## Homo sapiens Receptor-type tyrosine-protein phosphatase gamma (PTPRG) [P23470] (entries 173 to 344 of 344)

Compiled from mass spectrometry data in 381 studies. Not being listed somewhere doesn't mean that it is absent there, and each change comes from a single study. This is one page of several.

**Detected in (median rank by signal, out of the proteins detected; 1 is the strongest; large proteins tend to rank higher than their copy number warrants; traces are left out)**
  SH-SY5Y cells [rank 5900 of 9500 (2 studies, 5700 to 6000)]
  A375 cells [rank 5700 of 9000 (1 study)]
  SK-MEL-2 cells [rank 5500 of 8000 (1 study)]
  iPSC-derived dopaminergic neurons [rank 5800 of 8800 (1 study)]
  head and neck squamous cell carcinoma tumor [rank 6000 of 9200 (1 study)]
  LP-1 cells [rank 5600 of 8100 (1 study)]
  A549 cells (Homo sapiens with Influenza A virus) [rank 5900 of 8800 (2 studies, 5600 to 6300)]
  1321N1 cells [rank 6600 of 11000 (1 study)]
  A549 cells [rank 6200 of 9400 (2 studies, 6000 to 6400)]
  LNCaP cells [rank 6000 of 8800 (1 study)]
  SNU-C5 cells (Homo sapiens with Escherichia coli) [rank 6300 of 9100 (1 study)]

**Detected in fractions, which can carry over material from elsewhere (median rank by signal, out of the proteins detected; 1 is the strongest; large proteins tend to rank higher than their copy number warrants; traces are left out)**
  HF-TERT fibroblasts, cell surface (Homo sapiens with human cytomegalovirus) [rank 37 of 1700 (1 study)]
  plasma cells, cell surface [rank 65 of 3500 (1 study)]
  HFFF-TERT fibroblasts, cell surface [rank 48 of 1900 (2 studies, 32 to 64)]
  REH cells, cell surface [rank 110 of 2300 (1 study)]
  RS4;11 cells, cell surface [rank 120 of 2600 (1 study)]
  pancreatic stellate cells, cell surface [rank 100 of 1800 (1 study)]
  SEM cells, cell surface [rank 130 of 2400 (1 study)]
  SUP-B15 cells, cell surface [rank 190 of 2300 (1 study)]
  colorectal cancer organoids, culture medium [rank 240 of 3700 (1 study)]
  T128 cells, cell surface [rank 230 of 2800 (1 study)]
  B-ALL cell lines, cell surface [rank 120 of 750 (1 study)]
  N/TERT keratinocytes, cell surface [rank 250 of 2800 (1 study)]
  urine, extracellular vesicles [rank 240 of 2800 (2 studies, 200 to 290)]
  blood plasma, depleted of abundant proteins [rank 230 of 1900 (4 studies, 210 to 510)]
  HaCaT cells, cell surface [rank 190 of 1100 (1 study)]
  THP-1 cells, cell surface [rank 150 of 540 (1 study)]
  cerebrospinal fluid, depleted of abundant proteins [rank 240 of 1400 (2 studies, 140 to 350)]
  adipocytes, culture medium [rank 280 of 1600 (1 study)]
  fibroblasts, culture medium [rank 280 of 1300 (1 study)]
  MDA-MB-231 cells, extracellular vesicles [rank 350 of 1600 (2 studies, 230 to 460)]
  blood serum, depleted of abundant proteins [rank 290 of 1100 (3 studies, 240 to 310)]
  WI-26 fibroblasts, culture medium [rank 420 of 2000 (1 study)]
  EBV B lymphoblastoid cells, cell surface [rank 540 of 2700 (1 study)]
  KG-1a cells, SMA-resistant membranes [rank 540 of 2700 (1 study)]
  HCT116 cells, membranes [rank 680 of 3800 (1 study)]
  mesenchymal stromal cells, extracellular vesicles [rank 540 of 2200 (1 study)]
  MM.1S cells, cell surface [rank 660 of 2900 (1 study)]
  lung adenocarcinoma cell lines, membranes [rank 590 of 2200 (1 study)]
  bone marrow mesenchymal stromal cells, culture medium [rank 560 of 1900 (1 study)]
  HCT116 cells, culture medium [rank 630 of 2400 (1 study)]
  MDA-MB-231 cells, culture medium [rank 700 of 2700 (1 study)]
  HEK293T cells, extracellular vesicles [rank 900 of 4200 (1 study)]
  ASC52telo cells, extracellular vesicles [rank 870 of 3700 (1 study)]
  PNT2 cells, membranes [rank 790 of 3000 (1 study)]
  LAPC-4 cells, extracellular vesicles [rank 1100 of 5600 (1 study)]
  L363 cells, cell surface [rank 840 of 3000 (1 study)]
  iPSC-derived astrocytes, extracellular vesicles [rank 980 of 3600 (1 study)]
  A549 cells, early endosomes (Homo sapiens with Influenza A virus) [rank 1600 of 7400 (1 study)]
  LS1034 cells, culture medium [rank 1600 of 5700 (1 study)]
  A549 cells, late endosomes (Homo sapiens with Influenza A virus) [rank 1900 of 7200 (1 study)]

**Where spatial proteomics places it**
  plasma membrane [U2OS cells, HFFF2 cells, fibroblasts, HCC827 cells, U251 cells, HEK293 cells, SGBS adipocytes, SGBS preadipocytes, iNeurons]

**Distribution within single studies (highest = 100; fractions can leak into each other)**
  biliary tract cancer cell lines 100, ovary cancer cell lines 88, bone cancer cell lines 88, autonomic ganglia cancer cell lines 77, down to pancreas cancer cell lines 20
  hCMEC/D3 cells plasma membrane 100, hCMEC/D3 cells crude membranes 57, HBMEC/ciB cells plasma membrane 41, HBMEC/ciB cells crude membranes 28
  BT-549 cells 100, HCC70 cells 67, MCF7 cells 46, HCC1569 cells 42, down to HCC1954 cells 25
  SUM149PT cells 100, CAL-51 cells 86, HCC1143 cells 80, BT-20 cells 79, down to T47D cells 29
  HCC1599 cells 100, MDA-MB-231 cells 62, BT-549 cells 61, MDA-MB-453 cells 40, down to HCC1937 cells 27
  foreskin fibroblasts 100, embryoid bodies 56, embryonic stem cells 54
  REH cells cell surface 100, SEM cells cell surface 84, RS4;11 cells cell surface 56, SUP-B15 cells cell surface 29, down to BEL-1 cells cell surface 1
  697 cells 100, COG-LL-402h cells 59, NALM-16 cells 56, RCH-ACV cells 50, down to MN-60 cells 10
  KYSE-270 cells 100, COR-L24 cells 31, TT cells 5
  PNT2 cells membranes 100, Caco-2 cells membranes 47
  U2OS cells 100, HCT116 cells 59, HEK293T cells 40, RPE1 cells 23
  GIN31 cells 100, GIN8 cells 56, GIN28 cells 47
  GIN28 cells membranes 100, GIN31 cells membranes 77, GIN8 cells membranes 71, astrocytes membranes 49
  fractions of HEK293T cells: REEP5-positive ER membrane vesicles 100, microsomes 40, whole 21
  fractions of MDA-MB-231 cells: small extracellular vesicles 100, large extracellular vesicles 39, motile vesicles 34, blebbisomes 34

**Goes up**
  human 22Rv1 prostate cancer cells vs human RWPE-1 benign prostate epithelial cells; 22Rv1 prostate cancer cells vs benign RWPE-1 cells, both in MEM: quantified only in 22Rv1 (n=3)
  serum from human adults depleted of abundant proteins; 4 months after COVID-19 vs acute phase: 2× (n=16)
  human bone marrow-derived mesenchymal stromal cells expanded in culture; adipogenic differentiation (14 days) vs undifferentiated: 2.9× (n=5)
  primary human coronary artery endothelial cells cultured for 7 days; 1% O2 vs 20% O2 for 7 days: 1.8× (n=5)
  human neural stem cells differentiated in culture for 14 days vs human neural stem cells in culture; 14 days of differentiation (PBS) vs undifferentiated: 2.1× (n=3)
  human HEK293T cells; chronic heat stress 39 °C for 4 days vs 37 °C, wild type: 1.6× (n=3)
  extracellular vesicles from human HEK-293T cells; TSPAN2 overexpression vs CD63 overexpression: 1.7× (n=3)
  human HEK293T cells; cPDS vs untreated: 2.2× (n=5)
  lysosomes purified from human HEK293T cells; LYSET knockout vs wild type: 2.3× (n=3)
  human HFFF-TERT fibroblasts; MG132 (from 2 h after infection) vs no MG132, in vaccinia virus infection at 12 h: 1.6× (n=3)
  human hiPSC-derived Ngn2-induced neurons vs human hiPSCs; Ngn2-induced neurons (18 days) vs hiPSCs: 2.7× (n=2)
  human iPSC-derived cells carrying doxycycline-inducible NGN2, cultured feeder-free; day 7 of neuronal induction vs undifferentiated iPSCs: 3.4× (n=3)
  human iPSC-derived cells carrying doxycycline-inducible NGN2, cultured feeder-free; day 14 of neuronal induction vs undifferentiated iPSCs: 2.7× (n=3)
  human KOLF2.1J iPSCs differentiated into neurons in culture; day 21 of neuronal differentiation vs undifferentiated iPSCs: 2.1× (n=5)
  human KOLF2.1J iPSCs differentiated into neurons in culture; day 28 of neuronal differentiation vs undifferentiated iPSCs: 2× (n=5)
  human Ff-I01 iPSCs differentiated into hepatocyte-like cells in 2D culture; day 7 of differentiation vs day 0 iPSCs: 1.6× (n=3)
  human Ff-I01 iPSCs differentiated into hepatocyte-like cells in 2D culture; day 11 of differentiation vs day 0 iPSCs: 2.5× (n=3)
  human Ff-I01 iPSCs differentiated into hepatocyte-like cells in 2D culture; day 13 of differentiation vs day 0 iPSCs: 4.5× (n=3)
  human Ff-I01 iPSCs differentiated into hepatocyte-like cells in 2D culture; day 17 of differentiation vs day 0 iPSCs: 1.9× (n=2)
  kidney organoids differentiated from human induced pluripotent stem cells; day 34 vs day 22 of differentiation: 8.5× (n=3)
  human KM-12 colorectal cancer cells; 100 nM CG-428 (2 h) vs DMSO: 1.5× (n=3)
  human LNCaP prostate cancer cells vs human RWPE-1 benign prostate epithelial cells; LNCaP prostate cancer cells vs benign RWPE-1 cells, both in MEM: quantified only in LNCaP (n=3)
  human LUHMES cells differentiated towards neurons in culture; day 15 of differentiation vs day 0, wild type: 2.5× (n=3)
  human MDA-MB-231 breast cancer cells; palbociclib (7 days) vs DMSO, in serum-containing medium: 1.8× (n=2)
  human MDA-MB-231 breast cancer cells; palbociclib (7 days) vs DMSO, serum-free medium for the last 24 h: 1.7× (n=3)
  human MDA-MB-231 breast cancer cells; WEHI-092 (6 h) vs DMSO: 2× (n=5)
  human mesenchymal stem cells during induced adipogenic differentiation; day 2 vs day 0 of adipogenic induction, no inhibitor: 2.1× (n=3)
  human OCI-Ly18 diffuse large B cell lymphoma cells; DOT1L inhibitor plus EZH2 inhibitor vs DMSO: 1.9× (n=4)
  patient-derived glioblastoma cell lines grown as neurospheres; CHI3L1 overexpression vs empty vector: 1.7× (n=5)
  conditioned medium of placenta-derived mesenchymal stromal cells from human donors; IL-1β priming vs unprimed: 1.9× (n=3)
  human SH-SY5Y neuroblastoma cells; FT671 vs DMSO, undifferentiated: 1.9× (n=3)
  human SK-ES-1 Ewing sarcoma cells with doxycycline-inducible EWSR1-FLI1 shRNA; doxycycline-induced EWSR1-FLI1 knockdown vs untreated: 2.4× (n=3)
  human umbilical vein endothelial cells (HUVEC) cultured under flow or static conditions; laminar shear stress vs static: 2.8× (n=4)
  human umbilical vein endothelial cells (HUVEC) cultured under flow or static conditions; laminar vs oscillatory shear stress: 2.5× (n=4)
  urine of people in living kidney transplantation; recipients 4 weeks after transplantation vs donors before transplantation: 2.7× (n=23)
  urine of people in living kidney transplantation; recipients 1 year after transplantation vs donors before transplantation: 4.3× (n=4)
  human WERI-RB1 retinoblastoma cells; etoposide-resistant WERI-ETOR vs parental WERI-RB1: 2.1× (n=5)

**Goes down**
  human A375 melanoma cells; CR-1-31-B (10 nM, 36 h) vs DMSO: quantified only in A375 DMSO (n=4)
  adrenal gland tissue from children; adrenocortical tumour vs normal adrenal tissue: 2.1× (n=32)
  high-abundance-protein-depleted serum from adult humans; COVID-19 patients vs healthy controls: 1.3× (n=7)
  brain organoids derived from human induced pluripotent stem cells; prototypic OROV BeAn infection vs mock: 1.5× (n=3)
  surgically resected breast tissue from patients with triple-negative breast cancer; triple-negative breast tumor vs matched adjacent non-tumor tissue: 3.1× (n=9)
  patient-derived GNS166 glioma stem cells cultured as adherent neural stem cell cultures; 5 µM FRB44 vs untreated: 2.8× (n=4)
  patient-derived GNS166 glioma stem cells cultured as adherent neural stem cell cultures; 5 µM FRB56 vs untreated: 3× (n=4)
  human HEK-293 cells with a doxycycline-inducible GFP-TDP-43 wild type transgene; doxycycline induction of GFP-TDP-43 wild type vs uninduced: 1.5× (n=4)
  human HEK293 cells; SDHA knockout vs control: 1.6× (n=3)
  human HEK293 wild-type cells; hypoxia (1% O2, 1 week) vs normoxia (21% O2): 2.1× (n=3)
  human HFF-1 foreskin fibroblasts; HCMV infection (72 h) vs mock, in wild-type cells: 1.7× (n=4)
  human HFF-1 foreskin fibroblasts; HCMV infection (72 h) vs mock, in ZAP knockout cells: 1.9× (n=4)
  human HFFF-TERT fibroblasts; vaccinia virus 18 h vs 18 h mock: 1.4× (n=3)
  human HFFF-TERT fibroblasts, cell-surface glycoprotein enrichment; vaccinia virus infection (18 h) vs mock: 1.6× (n=2)
  cell surface of human HF-TERT fibroblasts infected with HCMV for 72 h; HCMV lacking UL148 and UL148D vs wild-type HCMV: 2.2× (n=2)
  human hTERT-RPE-1 cells synchronised with palbociclib; 15 h (M/early G1) vs 0 h after release from palbociclib arrest: 1.6× (n=2)
  induced hepatocytes differentiated from human iPSCs in culture vs human induced pluripotent stem cells; induced hepatocytes vs iPSCs, both control: 2.1× (n=5)
  H9 human embryonic stem cells differentiating into induced neurons by NGN2 induction; day 1 vs day 0 of neuronal differentiation: 1.5× (n=2)
  H9 human embryonic stem cells differentiating into induced neurons by NGN2 induction; day 2 vs day 0 of neuronal differentiation: 1.5× (n=2)
  H9 human embryonic stem cells differentiating into induced neurons by NGN2 induction; day 4 vs day 0 of neuronal differentiation: 2× (n=2)
  H9 human embryonic stem cells differentiating into induced neurons by NGN2 induction; day 6 vs day 0 of neuronal differentiation: 2.2× (n=2); this study has 3 more such comparisons
  human induced pluripotent stem cells 201B7 vs human dermal fibroblasts HDF1388 in culture; iPSC 201B7 vs parental dermal fibroblasts: 2.7× (n=3)
  infrarenal abdominal aorta tissue from human adults; aneurysm tissue without thrombus vs control aorta: 2.3× (n=5)
  human KGN granulosa tumor cells; PUM2 siRNA vs non-targeting siRNA: 1.7× (n=3)
  lung tissue of non-small cell lung cancer patients; lung tumor vs normal tumor-adjacent tissue: 2.7× (n=25)
  membrane proteins from human lung adenocarcinoma cell lines; CL1-5 cell line vs CL1-0 cell line: quantified only in CL1-0 (n=3)
  early-stage non-small cell lung cancer tumours; large cell carcinoma vs adenocarcinoma: 1.3× (n=22)
  human MCF7 breast cancer cells; tamoxifen-resistant (TAMR) cells with 4-hydroxytamoxifen vs parental cells in normal medium: quantified only in parental (n=3)
  primary human myotubes differentiated in culture from skeletal muscle myoblasts in serum-free medium; day 10 vs day 1 of differentiation, with IGF1: quantified only in +IGF1 day 1 (n=4)
  conditioned medium of immortalized Duchenne muscular dystrophy human myotubes; TGFb1 (20 ng/ml, 5 h) vs untreated, both with SETDB1 knockdown: 1.9× (n=3)
  conditioned medium of human pancreatic stellate cells; crenolanib vs PDGFB: 1.5× (n=3)
  human ReNcell neural stem cells differentiated into neurons; day 18 vs day 0 of neuronal induction, 2D culture: 1.8× (n=2)
  human RPE1 cells arrested in G1 with palbociclib; palbociclib alone (enlarged) vs palbociclib plus Torin1 for 6 days: 1.3× (n=3)
  human SEM B-cell acute lymphoblastic leukemia cells carrying an auxin-inducible degron on CTCF; CTCF degradation by IAA (24 h) vs untreated: 1.5× (n=3)
  human SEM B-cell acute lymphoblastic leukemia cells carrying an auxin-inducible degron on CTCF; CTCF degradation by IAA (48 h) vs untreated: 2.1× (n=3)
  human U251 glioblastoma cells under continuous temozolomide treatment; temozolomide for 6 days vs untreated: 1.7× (n=5)
  chromatin fraction of human U2OS cells; H2O2 (20 min) vs untreated: 1.5× (n=4)
  chromatin fraction of human U2OS cells; H2O2 (60 min) vs untreated: 1.9× (n=4)

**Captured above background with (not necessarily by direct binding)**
  PhastID proximity-labeling streptavidin pull-downs from human A549 cells; wild-type KRAS PhastID pull-down vs no-bait control: 590× (n=3)
  PhastID proximity-labeling streptavidin pull-downs from human A549 cells; KRAS G12C PhastID pull-down vs no-bait control: 700× (n=3)
  PhastID proximity-labeling streptavidin pull-downs from human A549 cells; KRAS G12D PhastID pull-down vs no-bait control: 650× (n=3)
  PhastID proximity-labeling streptavidin pull-downs from human A549 cells; KRAS G12V PhastID pull-down vs no-bait control: 340× (n=3)
  streptavidin pull-downs of surface proximity-biotinylated proteins from human BLM melanoma cells; anti-PD-L1 proximity biotinylation pull-down vs IgG1 isotype control: 3.9× (n=3)
  streptavidin pull-downs of miniTurbo proximity labelling in human Flp-In T-REx 293 cells; LYN-miniTurbo pull-down vs GFP-miniTurbo, both DMSO: 10× (n=3)
  cell surface of human 293T cells; biotinylated glycoproteins vs non-biotinylated background, parental cells: 650× (n=4)
  cell surface of human 293T cells; biotinylated glycoproteins vs non-biotinylated background, TECPR2 mutant cells: 400× (n=4)
  streptavidin pull-downs of cell-surface proximity-labelled human MEL562 melanoma cells; TLR7 probe vs IgG control: quantified only in TLR7 probe (n=3)
  anti-MFN2 immunoprecipitations from human MShef11 embryonic stem cells vs anti-IgG control immunoprecipitations from human MShef11 embryonic stem cells; MFN2 pull-down vs IgG control pull-down, in wild-type cells: quantified only in WT MFN2 IP (n=3)
  StcE E447D mucin pull-downs from human OVCAR-3 ovarian cancer cell lysate vs human OVCAR-3 ovarian cancer cell lysate; StcE E447D pull-down vs unenriched lysate: 1300× (n=3)

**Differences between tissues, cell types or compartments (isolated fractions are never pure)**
  Homo sapiens blood plasma; extracellular vesicles vs neat plasma: 2.2× lower (n=2, technical repeats)
  cortical brain tissue of healthy adult humans; isolated cerebral vessels vs bulk cortical tissue: 2.5× higher (n=4)
  Homo sapiens cerebrospinal fluid; extracellular vesicles vs input CSF: 2.9× lower (n=2, technical repeats)
  conditioned medium of human DiFi colorectal cancer cells grown in a 3D hollow-fiber bioreactor; heavy EVs vs small EVs: quantified only in Small EVs (n=4)
  conditioned medium of human DiFi colorectal cancer cells grown in a 3D hollow-fiber bioreactor; non-vesicular fraction vs small EVs: quantified only in Small EVs (n=4)
  laser-microdissected epithelial cells from human fallopian tube lesions and high-grade serous carcinoma; FOXJ1-positive vs FOXJ1-negative epithelium: 1.9× lower (n=25)
  Homo sapiens; foreskin fibroblasts vs H9 embryonic stem cells: 1.8× higher (n=3)
  Homo sapiens foreskin fibroblasts; nuclear vs cytoplasmic fraction, mock-infected: 3.6× higher (n=3)
  Homo sapiens plasma membrane; HBMEC/ciB vs hCMEC/D3 plasma membrane: 2.3× lower (n=3)
  Homo sapiens hCMEC/D3 cells; plasma membrane vs crude membrane in hCMEC/D3 cells: 1.7× higher (n=3)
  Homo sapiens; KURAMOCHI vs OVSAHO cells: 2.2× lower (n=6)
  extracellular vesicles from human MDA-MB-231 breast cancer cells; MoVes vs small EVs: 2.7× lower (n=3)
  Homo sapiens cell surface; RS4;11 B-ALL cells vs EBV B lymphoblastoid cells: 6.1× higher (n=3)
  Homo sapiens; fibroblast-like synoviocytes vs mesenchymal stromal cells: 2.4× higher (n=5)
  Homo sapiens trophectoderm stem cells; extracellular vesicles vs whole cell lysate: quantified only in EVs (n=6)

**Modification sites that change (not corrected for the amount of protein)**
  S1182 phosphorylation (P23470): human cardiac myocytes (HCM) in culture; 10% serum (10 min) vs untreated: 4.3× higher (n=4)
  S1182 phosphorylation (P23470): differentiated human SGBS adipocytes at day 12; 2 µM rosiglitazone vs solvent control: 2× lower (n=4)
  S1182 phosphorylation (P23470): differentiated human SGBS adipocytes at day 12 vs human SGBS preadipocytes; differentiated adipocytes (solvent) vs preadipocytes: 14× higher (n=4)
  T577 phosphorylation (P23470): human 59M ovarian cancer cells; CT45 siRNA vs control siRNA, carboplatin: quantified only in siCtrl carboplatin (n=4)